osmE, Osmotically-inducible putative lipoprotein OsmE, Escherichia coli

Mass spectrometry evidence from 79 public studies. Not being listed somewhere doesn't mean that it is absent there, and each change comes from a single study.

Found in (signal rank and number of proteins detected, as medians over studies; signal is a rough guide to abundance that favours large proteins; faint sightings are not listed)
- cultured cells (Escherichia coli with Escherichia phage hildybeyeler) | #64 of 2400 (1 study)
- adhered cells | #100 of 1000 (1 study)
- biofilm | #160 of 2100 (2 studies, 81 to 240)
- cultured cells | #340 of 1600 (66 studies, middle half 210 to 540)
- cultured cells (Escherichia coli with Eggerthella lenta) | #350 of 1300 (1 study)
- cultured cells (Escherichia coli with Piromyces finnis) | #720 of 1600 (1 study)

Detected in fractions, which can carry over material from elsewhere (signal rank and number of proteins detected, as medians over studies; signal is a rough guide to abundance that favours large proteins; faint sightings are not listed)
- cultured cells, outer membrane vesicles | #7 of 210 (1 study)
- cultured cells, Tris/Triton X-100-soluble fraction | #24 of 820 (1 study)
- cultured cells, membrane vesicles, gradient fraction 10 | #43 of 1100 (1 study)
- cultured cells, extracellular vesicles | #35 of 660 (2 studies, 19 to 51)
- cultured cells, outer membrane | #28 of 400 (1 study)
- cultured cells, membrane vesicles | #59 of 1500 (1 study)
- cultured cells, membrane vesicles, gradient fraction 8 | #76 of 2000 (1 study)
- cultured cells, membranes | #84 of 1600 (2 studies, 5 to 160)
- cultured cells, membrane vesicles, gradient fraction 11 | #110 of 1900 (1 study)
- cultured cells, Tris/SDS-soluble fraction | #67 of 650 (1 study)
- cultured cells, insoluble fraction | #120 of 2000 (2 studies, 31 to 210)
- cultured cells, membrane vesicles, gradient fraction 7 | #140 of 2000 (1 study)
- cultured cells, 50S ribosomal particles | #110 of 860 (1 study)
- cultured cells, 40S particles | #120 of 1000 (1 study)
- cultured cells, membrane vesicles, gradient fraction 6 | #180 of 2000 (1 study)
- cultured cells, soluble high molecular weight fraction | #190 of 1800 (1 study)
- cultured cells, 30S ribosomal particles | #170 of 1000 (1 study)
- cultured cells, 20S particles | #200 of 1100 (1 study)
- cultured cells, membrane vesicles, gradient fraction 5 | #270 of 2000 (1 study)
- cultured cells, protein aggregates | #300 of 2400 (1 study)
- cultured cells, inclusion bodies | #210 of 1100 (1 study)
- colony biofilm, outer membrane and extracellular matrix | #170 of 610 (1 study)
- cultured cells, membrane vesicles, gradient fraction 4 | #440 of 2000 (1 study)
- cultured cells, soluble fraction | #580 of 2100 (1 study)

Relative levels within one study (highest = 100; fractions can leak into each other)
- fractions of cultured cells: membrane vesicles 100, membrane vesicles, gradient fraction 10 100, membrane vesicles, gradient fraction 8 90, membrane vesicles, gradient fraction 11 68, down to membrane vesicles, gradient fraction 2 13
- fractions of cultured cells: Tris/Triton X-100-soluble fraction 100, Tris/SDS-soluble fraction 33

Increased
- periplasmic hGH production (PhoA signal peptide) vs empty vector, in Escherichia coli W3110 Δrha cells carrying a rhamnose-inducible expression vector, grown in LB: 2-fold (n=3)
- early stationary phase vs exponential phase, in Escherichia coli K-12 DH5α cells grown in M9LB medium: 2-fold (n=3)
- nitroxoline-resistant mutant M7 vs wild type, in Escherichia coli ATCC 25922 grown to early stationary phase in Mueller-Hinton broth: 2.3-fold (n=4)

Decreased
- dnaKJ deletion vs wild type, in Escherichia coli MG1655 cells grown in LB: 2.1-fold (n=2)
- dnaKJ and lon deletion vs wild type, in Escherichia coli MG1655 cells grown in LB: 2.2-fold (n=2)
- 90 min outgrowth vs stationary phase (0 min), in Escherichia coli K-12 cells growing in LB: 21-fold (n=2)
- miaA deletion vs wild type, in extraintestinal pathogenic Escherichia coli strain UTI89 grown in LB to mid-log phase: 1.6-fold (n=3)
- hfq deletion vs wild type, in Escherichia coli K-12 MG1655 cells grown in Gutnick minimal medium and nitrogen-starved for 24 h: 2.2-fold (n=3)
- nitroxoline-resistant mutant M10 vs wild type, in Escherichia coli ATCC 25922 grown to early stationary phase in Mueller-Hinton broth: 1.8-fold (n=4)
- tusA deletion vs wild type, in Escherichia coli BW25113 cells grown anaerobically in LB with nitrate: 3.6-fold (n=3)
- mnmA deletion vs wild type, in Escherichia coli BW25113 cells grown anaerobically in LB with nitrate: 3.1-fold (n=3)
- 0.95 mM glyphosate from start (chronic) vs vehicle control, in Escherichia coli K-12 MG1655 cultures in minimal medium: 2-fold (n=3)
- corramycin (0.125x MIC) vs DMSO, in Escherichia coli ATCC 25922 cells grown in LB to early stationary phase: 1.6-fold (n=4)
- glucose plus casamino acids vs glucose only, wild type, in Escherichia coli BW25113 cells grown in M9 minimal medium: 2.1-fold (n=3)
- glucose plus casamino acids vs glucose only, strain LY177, in Escherichia coli cells grown in M9 minimal medium: 2.5-fold (n=3)
- Resc4 expression vs natural metC expression, in soluble fraction of E. coli delta metC cells grown in minimal medium to stationary phase: 2.8-fold (n=3)

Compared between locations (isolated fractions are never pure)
- outer membrane vesicles vs parent whole bacteria, in Escherichia coli cultured cells: 72-fold higher (n=3)